# Igf1r – Insulin-like growth factor 1 receptor in Mus musculus

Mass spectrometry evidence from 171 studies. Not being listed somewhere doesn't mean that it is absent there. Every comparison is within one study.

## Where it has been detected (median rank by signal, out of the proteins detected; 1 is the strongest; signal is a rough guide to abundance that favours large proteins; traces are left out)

- podocytes [rank 860 of 7400 (1 study)]
- cerebral microvessels [rank 480 of 2300 (1 study)]
- Ba/F3 cells [rank 970 of 4900 (1 study)]
- posterior presomitic mesoderm [rank 1200 of 7400 (1 study)]
- anterior presomitic mesoderm [rank 1300 of 7500 (1 study)]
- lymph node T cells [rank 1500 of 7000 (1 study)]
- somites [rank 1500 of 7500 (1 study)]
- embryo head [rank 1700 of 7400 (1 study)]
- kidney glomerulus [rank 1900 of 8800 (1 study)]
- embryonic cerebral cortex [rank 1800 of 6200 (2 studies, 1300 to 2200)]
- MIN6 cells [rank 2100 of 8300 (1 study)]
- glomerulus [rank 1900 of 6200 (2 studies, 1600 to 2100)]
- LLC cells [rank 1800 of 5500 (1 study)]
- cortical astrocytes [rank 2000 of 6500 (1 study)]
- Th17 cells [rank 2000 of 6000 (1 study)]
- ovary [rank 2200 of 6900 (2 studies, 1800 to 2600)]
- embryonic fibroblasts [rank 2200 of 6800 (14 studies, middle half 1700 to 2800)]
- nucleus pulposus [rank 1800 of 4300 (1 study)]
- forebrain [rank 2400 of 7600 (1 study)]
- neural stem cells [rank 2300 of 6500 (2 studies, 1900 to 2800)]
- mIMCD-3 cells [rank 2100 of 5100 (2 studies, 1700 to 2500)]
- brain endothelial cells [rank 1900 of 4300 (5 studies, 1200 to 2600)]
- pancreatic cancer cells [rank 2500 of 7100 (1 study)]
- retina [rank 2200 of 5400 (6 studies, 1800 to 3100)]
- head [rank 2300 of 5800 (1 study)]
- NIH-3T3 cells [rank 2400 of 6200 (4 studies, 1800 to 3500)]
- KP-1 cells [rank 1900 of 3600 (1 study)]
- tenocytes [rank 2600 of 6200 (1 study)]
- pulmonary artery smooth muscle cells [rank 1500 of 2200 (1 study)]
- lung fibroblasts [rank 2800 of 7100 (1 study)]
- kidney [rank 2600 of 5900 (14 studies, middle half 2000 to 3300)]
- neural retina [rank 2800 of 6200 (2 studies, 1600 to 3900)]
- Th2 cells [rank 3100 of 7200 (1 study)]
- preMegE bone marrow progenitors [rank 2400 of 4200 (1 study)]
- testis [rank 3500 of 8900 (2 studies, 2800 to 4200)]
- thalamus [rank 3500 of 8800 (1 study)]
- glomeruli [rank 3800 of 9700 (1 study)]
- thoracic aorta [rank 3400 of 7900 (1 study)]
- fibroblasts [rank 3400 of 7900 (1 study)]
- lung [rank 3300 of 7300 (8 studies, middle half 2600 to 3700)]
- neocortex [rank 2800 of 5100 (1 study)]
- activated CD4+ T cells [rank 2700 of 4600 (2 studies, 2400 to 3000)]
- KPK cells [rank 2400 of 3700 (1 study)]
- embryo [rank 3100 of 5700 (1 study)]
- kidney medullary cells [rank 2600 of 4200 (1 study)]
- NSC-34 cells [rank 3200 of 6300 (1 study)]
- small cell lung cancer cells [rank 3100 of 5700 (1 study)]
- cerebellum [rank 3400 of 6600 (3 studies, 3400 to 4800)]
- brain [rank 3700 of 7600 (9 studies, middle half 2800 to 4100)]
- pancreatic islets [rank 3900 of 8500 (2 studies, 2300 to 5600)]
- cerebral cortex [rank 3600 of 7200 (3 studies, 3400 to 4700)]
- kidney tubules [rank 3400 of 6100 (2 studies, 3200 to 3500)]
- sperm [rank 2800 of 4200 (1 study)]
- prefrontal cortex [rank 3500 of 6300 (2 studies, 3300 to 3700)]
- cortical GFP-negative cells [rank 3000 of 4700 (1 study)]
- dentate gyrus [rank 3100 of 4700 (1 study)]
- preCFU-E bone marrow progenitors [rank 3000 of 4400 (1 study)]
- cortical neurons [rank 3600 of 6000 (3 studies, 3400 to 4100)]
- γδT17 cells [rank 3600 of 6100 (1 study)]
- oocytes [rank 3200 of 4700 (2 studies, 2600 to 3800)]
- hippocampus [rank 3800 of 6600 (10 studies, middle half 3300 to 4200)]
- stomach [rank 4300 of 8000 (2 studies, 3500 to 5000)]
- liver sinusoidal endothelial cells [rank 3900 of 6500 (1 study)]
- striatum [rank 4200 of 7700 (2 studies, 3700 to 4700)]
- blood progenitor cells [rank 4400 of 8300 (1 study)]
- ML-1 cells [rank 4000 of 7000 (1 study)]
- cardiac outflow tract [rank 3900 of 6200 (1 study)]
- cancer-associated fibroblasts [rank 3700 of 5500 (1 study)]
- pancreatic epithelial cells [rank 3700 of 5400 (1 study)]
- muscle stem cells [rank 4300 of 6900 (1 study)]
- lung adenocarcinoma cells [rank 3800 of 5500 (1 study)]
- CD4+ T cells [rank 4500 of 7100 (2 studies, 4100 to 4800)]
- CD8+ T cells [rank 4500 of 7200 (2 studies, 4200 to 4900)]
- mini-oocytes [rank 4200 of 6000 (1 study)]
- spermatogonia [rank 4600 of 7300 (1 study)]
- N9 microglia [rank 4300 of 6300 (1 study)]
- mast cells [rank 4500 of 6600 (1 study)]
- bone marrow-derived macrophages [rank 5000 of 7800 (1 study)]
- colon [rank 5500 of 9400 (2 studies, 5500 to 5600)]
- IMG microglial cells [rank 5200 of 8300 (1 study)]
- C2C12 cells [rank 4900 of 7200 (1 study)]
- colon epithelial cells [rank 5200 of 7700 (1 study)]
- pancreas [rank 5500 of 7900 (1 study)]
- BV-2 cells [rank 5600 of 8100 (1 study)]
- primary neurons [rank 6100 of 9200 (1 study)]

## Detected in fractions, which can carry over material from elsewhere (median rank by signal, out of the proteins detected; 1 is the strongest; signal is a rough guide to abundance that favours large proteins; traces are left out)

- embryonic fibroblasts, cell surface [rank 33 of 570 (1 study)]
- pancreatic cancer cells, cell surface [rank 76 of 590 (1 study)]
- M1 myeloid leukemia cells, cell surface [rank 160 of 800 (1 study)]
- embryonic stem cells, cell surface [rank 290 of 1000 (1 study)]
- E0771 LM2 cells, plasma membrane [rank 770 of 3300 (1 study)]
- brain, membranes [rank 1200 of 3900 (1 study)]
- brain microvessels, microvascular fragments [rank 2200 of 9100 (1 study)]

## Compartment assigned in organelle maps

- plasma membrane [cortical neurons, E14TG2a cells]

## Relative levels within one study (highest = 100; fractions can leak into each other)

- kidney 100, brain 80, liver 42
- fractions of 4T1 cells: motile vesicles 100, 2800 g pellet 76, small extracellular vesicles 74, large extracellular vesicles 56, down to blebbisomes 32

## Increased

- Candida albicans infection (5 days) vs PBS injection [flow-sorted bone marrow neutrophils of adult mice]: 2-fold (n=3)
- Zbed6 knockout vs wild type [C2C12 mouse myoblast cells]: 2-fold
- CD3/CD28 stimulation for 48 h vs not stimulated, Foxk1 knockout [CD8+ T cells from wild-type mice]: 2-fold (n=4)
- CYLD-deficient vs wild-type, day 4 of reprogramming [mouse embryonic fibroblasts and early iPSC colonies during reprogramming with Yamanaka factors]: 1.5-fold (n=3)
- 120 h vs 0 h [mouse embryonic stem cell-derived gastruloids]: 1.8-fold (n=3)
- 450 mOsm/l medium vs 350 mOsm/l control, both at 37 °C [quiescent primary lung fibroblasts from mice, grown to confluence in culture]: 1.5-fold (n=2)
- osmotic stress (sucrose 450 mosm/L, 24 h) vs control medium, both mock transfected [mouse embryonic fibroblast (MEF) cells]: 1.5-fold (n=5)
- valinomycin with oleic acid vs valinomycin alone [mouse NIH-3T3 fibroblasts]: quantified only in Valinomycin + oleic acid (n=3)
- postnatal day 15 vs day 10 [oocytes isolated from mouse ovaries]: 2.9-fold (n=6)

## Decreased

- GATA-2 -77 enhancer mutant vs wild type [FACS-sorted blood progenitor cells from mice]: 1.6-fold (n=3)
- CD3/CD28 activation for 48 h vs non-stimulated, empty vector [primary CD4+ T cells from mice transduced with an empty vector]: 1.7-fold (n=4)
- DSS colitis day 80 vs healthy [decellularized extracellular matrix of colon from mice]: 3.1-fold (n=5)
- lysolecithin lesion at 7 dpi vs no injection [corpus callosum of mice]: quantified only in 0 dpi control (n=4)
- MARCH1 overexpression vs control vector [cell-surface proteins captured from mouse M1 myeloid leukemia cells]: 2-fold (n=5)
- IgE and IL-33 vs untreated [cultured primary mouse mast cells]: 2.6-fold (n=4)
- IL-4 and IL-33 vs untreated [cultured primary mouse mast cells]: 1.9-fold (n=4)
- IgE, IL-4 and IL-33 vs untreated [cultured primary mouse mast cells]: 2.3-fold (n=4)
- 4F mini-oocytes (day 21) vs in vivo fully grown oocytes [oocyte-like cells (mini-oocytes) induced in culture from mouse embryonic stem cells vs fully grown oocytes collected from ovaries of mice]: 1.7-fold (n=3)
- 8F mini-oocytes (day 21) vs in vivo fully grown oocytes [oocyte-like cells (mini-oocytes) induced in culture from mouse embryonic stem cells vs fully grown oocytes collected from ovaries of mice]: 3-fold (n=3)
- valinomycin vs vehicle [mouse NIH-3T3 fibroblasts]: quantified only in DMSO control (n=3)
- postnatal day 5 vs day 2 [oocytes isolated from mouse ovaries]: 1.7-fold (n=6)
- early pachytene vs zygotene spermatocytes [sorted male germ cells from mouse testis]: 1.9-fold (n=3)
- 4 weeks vs 1 week of age [spleen of C57BL/6J mice]: 2.5-fold (n=10)

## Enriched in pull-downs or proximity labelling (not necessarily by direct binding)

- lock-HRP conjugate vs unlinked lock and HRP mixture, on pMHC N4 probes [streptavidin pull-downs of biotin-tagged proteins from OT-1 CD8+ T cells on DNA tension probe surfaces presenting pMHC N4]: 2.6-fold (n=3)
- TurboID pull-down vs general negative control [TurboID streptavidin pull-downs from mouse embryonic fibroblast cells]: 2.2-fold (n=5)
- PSD95 intrabody-TurboID vs control TurboID, AppNL-G-F mice, 1 month [biotinylated proteins captured from hippocampal CA1 pyramidal neurons of mice]: quantified only in APP 1m PSD95 (n=4)

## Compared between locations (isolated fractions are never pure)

- MoVes vs large EVs [extracellular vesicles from mouse 4T1 breast cancer cells]: 1.5-fold higher (n=3)
- brain capillary fraction vs whole brain lysate [Mus musculus]: 3-fold higher (n=4)
- isolated brain endothelial cells vs full brain tissue [Mus musculus]: 17-fold higher (n=4)
- liver vs brain [Mus musculus]: 1.9-fold lower (n=2)

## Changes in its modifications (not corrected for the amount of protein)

- T1165 phosphorylation (Q60751): TNF vs untreated, both insulin-stimulated [mouse 3T3-L1 adipocytes differentiated in culture]: 2.2-fold lower (n=4)
- T1372 phosphorylation (Q60751): dexamethasone vs untreated, both insulin-stimulated [mouse 3T3-L1 adipocytes differentiated in culture]: 2.3-fold higher (n=4)
- T1372 phosphorylation (Q60751): JAK2 V617F vs wild-type JAK2, both untreated [mouse Ba/F3 pro-B cells expressing JAK2]: 3.2-fold lower (n=4)
- T1372 phosphorylation (Q60751): Fgfr2 lacking exon 18 overexpression vs GFP [mouse NMuMG mammary epithelial cells stably expressing the indicated construct]: 1.5-fold higher (n=4)
- Y1163 phosphorylation (Q60751): insulin (100 nM, 10 min) vs no insulin, in control cells [mouse 3T3-L1 adipocytes differentiated in culture]: quantified only in control insulin (n=6)
- Y1163 phosphorylation (Q60751): insulin (100 nM, 10 min) vs no insulin, in dexamethasone-treated cells [mouse 3T3-L1 adipocytes differentiated in culture]: quantified only in dex insulin (n=4)
- Y1163 phosphorylation (Q60751): insulin (100 nM, 10 min) vs no insulin, in MPQ-treated cells [mouse 3T3-L1 adipocytes differentiated in culture]: quantified only in MPQ insulin (n=4)
- Y1163 phosphorylation (Q60751): chronic insulin vs untreated, both insulin-stimulated [mouse 3T3-L1 adipocytes differentiated in culture]: 2.3-fold lower (n=4)
- Y1163 phosphorylation (Q60751): TNF vs untreated, both insulin-stimulated [mouse 3T3-L1 adipocytes differentiated in culture]: 2.1-fold lower (n=4)
- Y1167 phosphorylation (Q60751): insulin (100 nM, 10 min) vs no insulin, in control cells [mouse 3T3-L1 adipocytes differentiated in culture]: 8.6-fold higher (n=6)
- Y1167 phosphorylation (Q60751): insulin (100 nM, 10 min) vs no insulin, in dexamethasone-treated cells [mouse 3T3-L1 adipocytes differentiated in culture]: quantified only in dex insulin (n=4)
- Y1167 phosphorylation (Q60751): insulin (100 nM, 10 min) vs no insulin, in MPQ-treated cells [mouse 3T3-L1 adipocytes differentiated in culture]: quantified only in MPQ insulin (n=4)
- Y1167 phosphorylation (Q60751): chronic insulin vs untreated, both insulin-stimulated [mouse 3T3-L1 adipocytes differentiated in culture]: 1.9-fold lower (n=4)
- Y1167 phosphorylation (Q60751): TNF vs untreated, both insulin-stimulated [mouse 3T3-L1 adipocytes differentiated in culture]: 1.8-fold lower (n=4)
- Y1167 phosphorylation (Q60751): 450 mOsm/l medium vs 350 mOsm/l control, both at 37 °C [quiescent primary lung fibroblasts from mice, grown to confluence in culture]: 1.6-fold higher (n=2)
- Y1168 phosphorylation (Q60751): insulin (100 nM, 10 min) vs no insulin, in control cells [mouse 3T3-L1 adipocytes differentiated in culture]: 3.5-fold higher (n=6)
- Y1352 phosphotyrosine (Q60751): Fgfr2 lacking exon 18 vs full-length Fgfr2 [mouse NMuMG mammary epithelial cells stably expressing the indicated construct]: 2.1-fold higher (n=3)